== PG 38:4 ==

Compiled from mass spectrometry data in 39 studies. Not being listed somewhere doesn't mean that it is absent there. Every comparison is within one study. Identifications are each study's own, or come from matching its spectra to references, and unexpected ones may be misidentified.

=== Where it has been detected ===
liver (Mus musculus): 5 studies
kidney (Mus musculus): 3 studies
retina (Mus musculus): 3 studies
sciatic nerve (Mus musculus): 3 studies
blood plasma (Homo sapiens): 2 studies
blood serum (Homo sapiens): 2 studies
Huh-7 Lok cells (Homo sapiens): 2 studies
skeletal muscle (Mus musculus): 2 studies
white adipose tissue (Homo sapiens): 1 study
Huh7 cells (Homo sapiens): 1 study
GSC 8-11 cells (Homo sapiens): 1 study
pancreatic cyst fluid (Homo sapiens): 1 study
BT-549 cells (Homo sapiens): 1 study
prostate (Homo sapiens): 1 study
hepatocytes (Homo sapiens): 1 study
brain organoids (Homo sapiens): 1 study
Hep3B cells (Homo sapiens): 1 study
blood plasma (Mus musculus): 1 study
dorsal root ganglion (Mus musculus): 1 study
epididymal adipose tissue (Mus musculus): 1 study
cerebral cortex (Mus musculus): 1 study
RAW264.7 cells (Mus musculus): 1 study
entorhinal cortex (Mus musculus): 1 study
primary visual cortex (Mus musculus): 1 study
cortical neurons (Mus musculus): 1 study
CH12 cells (Mus musculus): 1 study
heart (Mus musculus): 1 study
Neuro2A cells (Mus musculus): 1 study
distal colon (Rattus norvegicus): 1 study
colon (Rattus norvegicus): 1 study
intestinal neoplasm (Rattus norvegicus): 1 study
cultured cells (Trypanosoma brucei brucei): 1 study

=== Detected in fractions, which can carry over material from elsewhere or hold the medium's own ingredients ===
corpus luteum, lipid droplets (Bos taurus): 1 study
RAW264.7 cells, dense microsomes (Mus musculus): 1 study
RAW264.7 cells, mitochondria (Mus musculus): 1 study
RAW264.7 cells, nucleus (Mus musculus): 1 study
RAW264.7 cells, plasma membrane (Mus musculus): 1 study
gastrocnemius muscle, mitochondria (Rattus norvegicus): 1 study

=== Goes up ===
db/db diabetic vs db/m control, in blood plasma of mice: 2.2x (n=5)
high cholesterol/high fat diet vs normal diet, both Ldlr knockout, in thioglycollate-elicited peritoneal macrophages of male mice: 2.7x (n=9)
Ldlr knockout vs wild type, both on high cholesterol/high fat diet, in thioglycollate-elicited peritoneal macrophages of male mice: 2.2x (n=9)
mdx/mTR vs wild type, in tibialis anterior muscle of mice: 1.8x (n=6)
aged (112 weeks) vs young (8 weeks), in femoral muscle of male C57BL/6J mice: 2.1x (n=5)

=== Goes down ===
aged (112 weeks) vs young (8 weeks), in cerebral cortex of male C57BL/6J mice: 2.4x (n=5)
fish oil vs no fish oil, without tumor, in distal colon of rats: 1.9x (n=3)
fish oil vs no fish oil, with tumor, in distal colon of rats: 2.6x (n=3)
aged (112 weeks) vs young (8 weeks), in liver of male C57BL/6J mice: 1.6x (n=5)
high-fat diet vs control diet after lactation, control diet from mother and during lactation, in liver of adult male C57BL/6JRcc mice: 1.7x (n=3)